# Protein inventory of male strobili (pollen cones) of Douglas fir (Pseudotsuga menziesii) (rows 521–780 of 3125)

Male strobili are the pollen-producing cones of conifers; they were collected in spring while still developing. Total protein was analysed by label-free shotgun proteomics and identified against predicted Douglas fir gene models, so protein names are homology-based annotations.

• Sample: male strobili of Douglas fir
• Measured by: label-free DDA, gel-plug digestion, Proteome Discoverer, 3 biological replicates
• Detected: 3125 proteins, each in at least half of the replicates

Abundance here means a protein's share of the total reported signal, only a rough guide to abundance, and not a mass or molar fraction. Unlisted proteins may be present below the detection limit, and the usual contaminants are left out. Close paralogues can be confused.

521. PSME_00055596-RA – glycine-rich RNA-binding protein 7-like  0.036%
522. PSME_00005367-RA – gamma carbonic anhydrase 1, mitochondrial-like  0.036%
523. PSME_00000594-RA – putative 4-hydroxy-4-methyl-2-oxoglutarate aldolase 2  0.036%
524. PSME_00005924-RA – peroxidase A2-like  0.036%
525. PSME_00048339-RA – small heat shock protein  0.036%
526. PSME_00034140-RA – probable polygalacturonase isoform X2  0.036%
527. PSME_00000392-RA – copper transport protein ATX1-like  0.036%
528. PSME_00006384-RA – AMP dependent CoA ligase, putative  0.036%
529. PSME_00006340-RA – Nucleic acid-binding, OB-fold-like protein  0.036%
530. PSME_00000537-RA – ruBisCO large subunit-binding protein subunit alpha isoform X1  0.036%
531. PSME_00000788-RA  0.036%
532. PSME_00032790-RA – formate--tetrahydrofolate ligase-like  0.036%
533. PSME_00000350-RA – beta-fructofuranosidase 1-like  0.036%
534. PSME_00009560-RA – probable fructokinase-6, chloroplastic  0.036%
535. PSME_00003123-RA – glucose and ribitol dehydrogenase homolog 1-like precursor  0.035%
536. PSME_00002552-RA – universal stress protein A-like protein  0.035%
537. PSME_00011337-RA – stomatin-like protein 2, mitochondrial  0.035%
538. PSME_00031639-RA – zinc finger CCCH domain-containing protein 14-like  0.035%
539. PSME_00041112-RA – Glycerol-3-phosphate acyltransferase 6  0.035%
540. PSME_00040861-RA – superoxide dismutase  0.035%
541. PSME_00017712-RA – peroxisomal fatty acid beta-oxidation multifunctional protein AIM1  0.035%
542. PSME_00022064-RA – cyprosin  0.035%
543. PSME_00046838-RA – cell division control protein 48 homolog D  0.035%
544. PSME_00018930-RA – mitochondrial Rho GTPase 1-like isoform X1  0.035%
545. PSME_00007616-RA – 40S ribosomal protein SA  0.035%
546. PSME_00005491-RA – ubiquitin carboxyl-terminal hydrolase 6  0.035%
547. PSME_00016437-RA – LIM domain-containing protein WLIM1 isoform X1  0.035%
548. PSME_00031932-RA – probable glucan endo-1,3-beta-glucosidase A6  0.035%
549. PSME_00016306-RA – 40S ribosomal protein S19-3  0.035%
550. PSME_00007531-RA – translationally-controlled tumor protein homolog  0.035%
551. PSME_00029779-RA – vacuolar-sorting receptor 3  0.035%
552. PSME_00006277-RA – LOW QUALITY PROTEIN: acidic leucine-rich nuclear phosphoprotein 32-related protein-like  0.034%
553. PSME_00027247-RA – nuclear autoantigenic sperm protein  0.034%
554. PSME_00003753-RA – 60S ribosomal protein L37a-like isoform X1  0.034%
555. PSME_00041977-RA – homocysteine S-methyltransferase 2  0.034%
556. PSME_00003421-RA – cytochrome c  0.034%
557. PSME_00002059-RA – cysteine desulfurase 1, mitochondrial  0.034%
558. PSME_00001492-RA – la protein 1  0.034%
559. PSME_00002374-RA – heat shock 70 kDa protein 17  0.034%
560. PSME_00020981-RA – fumarate hydratase 1, mitochondrial  0.034%
561. PSME_00005876-RA – protein transport protein SEC31 homolog B  0.034%
562. PSME_00037362-RA – 26S proteasome regulatory subunit 4 homolog A  0.034%
563. PSME_00018936-RA – probable rhamnose biosynthetic enzyme 1  0.034%
564. PSME_00011872-RA – Fatty acid biosynthesis 1 isoform 1  0.034%
565. PSME_00038259-RA – SAM50-like protein SPAC17C9.06  0.034%
566. PSME_00005832-RA – NADP-dependent malic enzyme isoform X1  0.034%
567. PSME_00039876-RA – early nodulin-like protein 2  0.034%
568. PSME_00006933-RA – polyadenylate-binding protein RBP47 isoform X2  0.034%
569. PSME_00016171-RA – probable RNA-binding protein 46  0.034%
570. PSME_00055637-RA – heat shock protein, putative  0.033%
571. PSME_00026889-RA – heavy metal-associated isoprenylated plant protein 26-like  0.033%
572. PSME_00004838-RA – vacuolar ATP synthase subunit C, putative  0.033%
573. PSME_00012288-RA – serine carboxypeptidase-like 42  0.033%
574. PSME_00044960-RA – 4-hydroxyphenylpyruvate dioxygenase  0.033%
575. PSME_00007036-RA – serpin-ZX  0.033%
576. PSME_00035611-RA – phosphoglucomutase, putative  0.033%
577. PSME_00029161-RA – DNA repair protein recA homolog 3, mitochondrial isoform X1  0.033%
578. PSME_00009653-RA – acetyl-CoA carboxylase 1-like  0.033%
579. PSME_00037338-RA – BAHD family acyltransferase, clade V  0.032%
580. PSME_00047708-RA – universal stress protein A-like protein  0.032%
581. PSME_00014265-RA – dnaJ protein ERDJ3B-like isoform X2  0.032%
582. PSME_00035895-RA – isocitrate dehydrogenase  0.032%
583. PSME_00018861-RA – T-complex protein 1 subunit theta-like  0.032%
584. PSME_00036597-RA – ATP-dependent Clp protease ATP-binding subunit clpA homolog CD4B, chloroplastic  0.032%
585. PSME_00047885-RA – erlin-2-B  0.032%
586. PSME_00008449-RA – ubiquitin-conjugating enzyme E2 variant 1D-like  0.032%
587. PSME_00003459-RA – stromal 70 kDa heat shock-related protein, chloroplastic-like  0.032%
588. PSME_00009208-RA – serine--tRNA ligase isoform X2  0.032%
589. PSME_00011989-RA – histone deacetylase HDT2-like  0.032%
590. PSME_00005145-RA – ultraviolet-B receptor UVR8  0.032%
591. PSME_00039005-RA – oxygen-evolving enhancer protein 3-2, chloroplastic-like  0.032%
592. PSME_00011076-RA – proteasome subunit alpha type-6  0.032%
593. PSME_00000513-RA – protein DJ-1 homolog D-like isoform X2  0.032%
594. PSME_00052688-RA – embryonic protein DC-8-like isoform X1  0.031%
595. PSME_00013746-RA – Vesicle-associated membrane protein 726 isoform 2  0.031%
596. PSME_00040148-RA – pyridoxal biosynthesis protein PDX1.3  0.031%
597. PSME_00053512-RA – 3-oxo-Delta(4,5)-steroid 5-beta-reductase  0.031%
598. PSME_00042482-RA – erlin-2-B  0.031%
599. PSME_00026274-RA – formate dehydrogenase, mitochondrial  0.031%
600. PSME_00055390-RA – plastocyanin-like domain protein  0.031%
601. PSME_00008600-RA – glucosidase 2 subunit beta isoform X1  0.031%
602. PSME_00007472-RA – polygalacturonase QRT3 isoform X1  0.031%
603. PSME_00054411-RA – proteasome subunit alpha type-4  0.031%
604. PSME_00017914-RA – acyl-CoA-binding domain-containing protein 4-like isoform X3  0.031%
605. PSME_00017169-RA – NADH dehydrogenase  0.031%
606. PSME_00001895-RA – protein notum homolog isoform X1  0.031%
607. PSME_00033349-RA – ribosomal protein L7Ae/L30e/S12e/Gadd45 family protein  0.031%
608. PSME_00045033-RA – tubulin alpha-3 chain-like  0.031%
609. PSME_00030936-RA – Cellulase protein  0.031%
610. PSME_00029904-RA – bifunctional aspartate aminotransferase and glutamate/aspartate-prephenate aminotransferase-like  0.03%
611. PSME_00010469-RA – nuclear transport factor 2  0.03%
612. PSME_00051006-RA – 24-methylene lophenol C-24 methyltransferase  0.03%
613. PSME_00026950-RA – acetyl-CoA acetyltransferase, cytosolic 1  0.03%
614. PSME_00021429-RA – dihydroxy-acid dehydratase, chloroplastic  0.03%
615. PSME_00012693-RA – putative proline--tRNA ligase C19C7.06  0.03%
616. PSME_00018254-RA – oleoyl-acyl carrier protein thioesterase, chloroplastic  0.03%
617. PSME_00047298-RA – aldose 1-epimerase-like  0.03%
618. PSME_00043465-RA – glucose-6-phosphate 1-dehydrogenase, chloroplastic-like isoform X2  0.03%
619. PSME_00029276-RA – cysteine proteinase RD19a-like  0.03%
620. PSME_00016282-RA – FAM10 family protein At4g22670  0.03%
621. PSME_00000976-RA – hsp70-binding protein 1-like  0.03%
622. PSME_00022545-RA – metacaspase-9  0.03%
623. PSME_00000066-RA – Glucose-6-phosphate isomerase, cytosolic 1  0.03%
624. PSME_00016191-RA – sulfite reductase  0.029%
625. PSME_00027717-RA – eukaryotic translation initiation factor 3 subunit H  0.029%
626. PSME_00049016-RA – peroxidase 72-like  0.029%
627. PSME_00004341-RA – 11-beta-hydroxysteroid dehydrogenase 1B  0.029%
628. PSME_00054504-RA – Heterodimeric geranylgeranyl pyrophosphate synthase small subunit  0.029%
629. PSME_00010813-RA – patellin-3-like isoform X1  0.029%
630. PSME_00017674-RA – probable methyltransferase PMT14  0.029%
631. PSME_00011309-RA – putative serine carboxypeptidase-like 23  0.029%
632. PSME_00019786-RA – elongation factor 1-gamma  0.029%
633. PSME_00019345-RA – LOW QUALITY PROTEIN: aconitate hydratase, cytoplasmic  0.029%
634. PSME_00006942-RA – caffeoyl-CoA O-methyltransferase  0.029%
635. PSME_00007485-RA – actin  0.029%
636. PSME_00053194-RA – phosphoserine aminotransferase 2, chloroplastic-like, partial  0.029%
637. PSME_00009571-RA – alpha-L-arabinofuranosidase 1  0.029%
638. PSME_00018592-RA – FRIGIDA-like protein 3  0.029%
639. PSME_00031053-RA – polyadenylate-binding protein RBP45 isoform X1  0.029%
640. PSME_00008578-RA – aldose reductase  0.029%
641. PSME_00039717-RA – conserved oligomeric Golgi complex subunit 5  0.029%
642. PSME_00048526-RA – ubiquitin-fold modifier-conjugating enzyme 1  0.029%
643. PSME_00026624-RA – Stearoy-ACP desaturase  0.028%
644. PSME_00004353-RA – ATP-dependent 6-phosphofructokinase 5, chloroplastic-like isoform X1  0.028%
645. PSME_00031808-RA – Uncharacterized protein isoform 1  0.028%
646. PSME_00031238-RA – alkaline/neutral invertase CINV2  0.028%
647. PSME_00001167-RA – LOW QUALITY PROTEIN: 3-isopropylmalate dehydratase large subunit-like  0.028%
648. PSME_00006154-RA – probable Xaa-Pro aminopeptidase P isoform X2  0.028%
649. PSME_00025089-RA – L-ascorbate peroxidase 3, peroxisomal  0.028%
650. PSME_00007510-RA – GDSL esterase/lipase At4g01130-like  0.028%
651. PSME_00047697-RA – ubiquitin-conjugating enzyme E2 27 isoform X1  0.028%
652. PSME_00050044-RA – thioredoxin H4-1  0.028%
653. PSME_00027296-RA – ATP-dependent Clp protease proteolytic subunit 5, chloroplastic-like isoform X1  0.028%
654. PSME_00045857-RA – ornithine carbamoyltransferase, chloroplastic  0.028%
655. PSME_00043347-RA – vicilin-like antimicrobial peptides 2-2  0.028%
656. PSME_00040999-RA – RAN GTPase-activating protein 2  0.028%
657. PSME_00003130-RA – stem-specific protein TSJT1-like  0.028%
658. PSME_00000652-RA – alpha/beta fold hydrolase  0.028%
659. PSME_00046202-RA – histone H2A variant  0.028%
660. PSME_00026116-RA – NADH dehydrogenase  0.028%
661. PSME_00035217-RA – cell division cycle protein 48 homolog  0.028%
662. PSME_00028000-RA – thioredoxin H-type-like  0.028%
663. PSME_00000258-RA – 60S ribosomal protein L14-1  0.028%
664. PSME_00013135-RA – U1 small nuclear ribonucleoprotein A-like  0.028%
665. PSME_00044581-RA – grpE protein homolog, mitochondrial-like isoform X2  0.028%
666. PSME_00019500-RA – aspartic proteinase A1-like  0.028%
667. PSME_00042786-RA – protein CLP1 homolog  0.028%
668. PSME_00008089-RA – ribulose bisphosphate carboxylase small chain clone 512-like  0.028%
669. PSME_00006612-RA – polypyrimidine tract-binding protein homolog 3-like isoform X1  0.027%
670. PSME_00047236-RA – probable phosphoglucomutase-2 isoform X3  0.027%
671. PSME_00006168-RA – Diphosphomevalonate decarboxylase  0.027%
672. PSME_00003477-RA – probable protein phosphatase 2C 76  0.027%
673. PSME_00008482-RA – 3-oxoacyl-synthase III  0.027%
674. PSME_00013311-RA – RAB GTPase homolog B1C  0.027%
675. PSME_00046146-RA – tryptophan synthase beta chain 1  0.027%
676. PSME_00007734-RA – 65-kDa microtubule-associated protein 6  0.027%
677. PSME_00008130-RA – formation of crista junctions protein 1-like isoform X2  0.027%
678. PSME_00033145-RA – 40S ribosomal protein S15 isoform X2  0.027%
679. PSME_00024754-RA – probable beta-D-xylosidase 7  0.027%
680. PSME_00024987-RA – cationic peroxidase 1-like  0.027%
681. PSME_00019974-RA – UBP1-associated protein 2C  0.027%
682. PSME_00017126-RA – polyadenylation and cleavage factor homolog 4  0.027%
683. PSME_00031061-RA – outer envelope pore protein 37, chloroplastic  0.027%
684. PSME_00002003-RA – soluble inorganic pyrophosphatase 6, chloroplastic-like  0.027%
685. PSME_00004026-RA – alanine:glyoxylate aminotransferase 2 family protein  0.027%
686. PSME_00005866-RA – citrate synthase, glyoxysomal  0.027%
687. PSME_00019437-RA – pyruvate kinase, cytosolic isozyme-like  0.027%
688. PSME_00010223-RA – tetraketide alpha-pyrone reductase 2-like  0.027%
689. PSME_00047906-RA – ferredoxin--NADP reductase, putative  0.027%
690. PSME_00005178-RA – beta-glucosidase 44-like  0.027%
691. PSME_00037609-RA – lipoamide acyltransferase component of branched-chain alpha-keto acid dehydrogenase complex, mitochondrial  0.027%
692. PSME_00006163-RA – AAA-type ATPase family protein  0.026%
693. PSME_00032374-RA – UDP-D-apiose/UDP-D-xylose synthase 2  0.026%
694. PSME_00015103-RA – photosystem I reaction center subunit II, chloroplastic-like  0.026%
695. PSME_00049080-RA – peroxidase 72-like  0.026%
696. PSME_00030956-RA – cytosolic isocitrate dehydrogenase  0.026%
697. PSME_00019403-RA – GDSL esterase/lipase At2g42990-like  0.026%
698. PSME_00023289-RA – dynamin-related protein 1E  0.026%
699. PSME_00044756-RA – cysteine proteinase inhibitor 12-like  0.026%
700. PSME_00031570-RA – MLP-like protein 423  0.026%
701. PSME_00024073-RA  0.026%
702. PSME_00032055-RA – glyceraldehyde-3-phosphate dehydrogenase A, chloroplastic-like  0.026%
703. PSME_00043603-RA – lipoxygenase homology domain-containing protein 1-like  0.026%
704. PSME_00005505-RA – nitrile-specifier protein 5  0.026%
705. PSME_00033495-RA – peptidyl-prolyl cis-trans isomerase FKBP15-1-like  0.026%
706. PSME_00000400-RA – 60S ribosomal protein L21-1  0.026%
707. PSME_00049527-RA – eukaryotic initiation factor 4A-14  0.026%
708. PSME_00012536-RA – glutamate-1-semialdehyde 2,1-aminomutase, chloroplastic  0.026%
709. PSME_00032969-RA – GEM-like 1  0.026%
710. PSME_00014444-RA – polyadenylate-binding protein RBP47B' isoform X2  0.026%
711. PSME_00022292-RA – pyruvate decarboxylase 1-like  0.026%
712. PSME_00013579-RA – DEAD-box ATP-dependent RNA helicase 56  0.026%
713. PSME_00032420-RA – pirin-like protein isoform X3  0.026%
714. PSME_00026579-RA – S-adenosylmethionine synthase 5  0.026%
715. PSME_00029654-RA – Calcium-dependent phosphotriesterase superfamily protein  0.025%
716. PSME_00042388-RA – mitochondrial uncoupling protein 1-like  0.025%
717. PSME_00026715-RA – 10 kDa chaperonin-like  0.025%
718. PSME_00037181-RA – programmed cell death protein 4  0.025%
719. PSME_00013240-RA – NADP-dependent malic enzyme  0.025%
720. PSME_00044440-RA – endoglucanase 9  0.025%
721. PSME_00019422-RA – 33 kDa ribonucleoprotein, chloroplastic  0.025%
722. PSME_00022285-RA  0.025%
723. PSME_00026488-RA – Alpha-amylase isozyme 2A  0.025%
724. PSME_00001915-RA – thiol protease aleurain-like  0.025%
725. PSME_00024130-RA – mannosylglycoprotein endo-beta-mannosidase-like  0.025%
726. PSME_00040305-RA – UBP1-associated protein 2A-like  0.025%
727. PSME_00037614-RA – BAHD acyltransferase DCR  0.025%
728. PSME_00014829-RA – isocitrate dehydrogenase  0.025%
729. PSME_00047648-RA – LOW QUALITY PROTEIN: GDSL esterase/lipase At4g01130  0.025%
730. PSME_00004399-RA – expansin-like B1  0.025%
731. PSME_00035770-RA – nuclear pore complex protein NUP50A  0.025%
732. PSME_00040085-RA – NADP-dependent D-sorbitol-6-phosphate dehydrogenase  0.025%
733. PSME_00023262-RA – V-type proton ATPase subunit E  0.025%
734. PSME_00012822-RA – not_annotated  0.025%
735. PSME_00002466-RA – acetylornithine deacetylase-like  0.025%
736. PSME_00039380-RA – protein HOTHEAD-like isoform X1  0.025%
737. PSME_00005366-RA – gamma carbonic anhydrase 1, mitochondrial  0.025%
738. PSME_00004725-RA – beta-fructofuranosidase, insoluble isoenzyme CWINV1 isoform X1  0.024%
739. PSME_00010571-RA – tubulin alpha chain  0.024%
740. PSME_00038361-RA – methyl-CpG-binding domain-containing protein 11-like  0.024%
741. PSME_00036061-RA – lactoylglutathione lyase/glyoxalase I family protein  0.024%
742. PSME_00020927-RA – glycine-rich RNA-binding protein RZ1A-like  0.024%
743. PSME_00018062-RA – ripening regulated protein DDTFR8  0.024%
744. PSME_00038014-RA – protein couch potato-like  0.024%
745. PSME_00008602-RA – elongation factor TuB, chloroplastic  0.024%
746. PSME_00039500-RA – inosine-5'-monophosphate dehydrogenase 2  0.024%
747. PSME_00017503-RA – eukaryotic translation initiation factor 4E-1-like  0.024%
748. PSME_00009882-RA – glucose-6-phosphate 1-dehydrogenase, cytoplasmic isoform  0.024%
749. PSME_00044176-RA – putative UDP-rhamnose:rhamnosyltransferase 1  0.024%
750. PSME_00001168-RA – 3-isopropylmalate dehydratase large subunit  0.024%
751. PSME_00056724-RA – scopoletin glucosyltransferase-like  0.024%
752. PSME_00035171-RA – probable UMP/CMP kinase 3 isoform X1  0.024%
753. PSME_00040927-RA – CAMP-regulated phosphoprotein 19-related protein isoform 1  0.024%
754. PSME_00033842-RA – eukaryotic translation initiation factor 3 subunit J-like  0.024%
755. PSME_00019243-RA – GMP synthase  0.024%
756. PSME_00011261-RA – patellin-3-like  0.024%
757. PSME_00034797-RA – glycine cleavage system H protein, mitochondrial-like  0.024%
758. PSME_00007744-RA – probable inactive receptor kinase At5g10020  0.024%
759. PSME_00028715-RA – prohibitin-1, mitochondrial  0.024%
760. PSME_00024827-RA – stress-related protein-like  0.024%
761. PSME_00025994-RA – alpha-galactosidase  0.024%
762. PSME_00022123-RA – pectinesterase 31  0.024%
763. PSME_00054456-RA – proline-, glutamic acid- and leucine-rich protein 1-like  0.024%
764. PSME_00004179-RA – coiled-coil domain-containing protein 18-like  0.023%
765. PSME_00015963-RA – guanosine nucleotide diphosphate dissociation inhibitor 2  0.023%
766. PSME_00034021-RA – NECAP-like protein CG9132  0.023%
767. PSME_00044710-RA – protein TRI1-like  0.023%
768. PSME_00017765-RA – 1,4-dihydroxy-2-naphthoyl-CoA synthase, peroxisomal isoform X1  0.023%
769. PSME_00018681-RA – NADH dehydrogenase  0.023%
770. PSME_00005563-RA – vacuolar protein sorting-associated protein 4B  0.023%
771. PSME_00037194-RA – peroxiredoxin Q, chloroplastic  0.023%
772. PSME_00022126-RA – extradiol ring-cleavage dioxygenase-like  0.023%
773. PSME_00026541-RA – reticulon-like protein B2  0.023%
774. PSME_00031388-RA – probable prolyl 4-hydroxylase 3  0.023%
775. PSME_00050001-RA – bilirubin oxidase-like  0.023%
776. PSME_00033571-RA – glutamate--glyoxylate aminotransferase 1  0.023%
777. PSME_00050089-RA – trans-cinnamate 4-monooxygenase  0.023%
778. PSME_00008159-RA – dolichyl-diphosphooligosaccharide--protein glycosyltransferase subunit 2, partial  0.023%
779. PSME_00003877-RA – sucrose synthase 2  0.023%
780. PSME_00052690-RA – galacturonosyltransferase 8  0.023%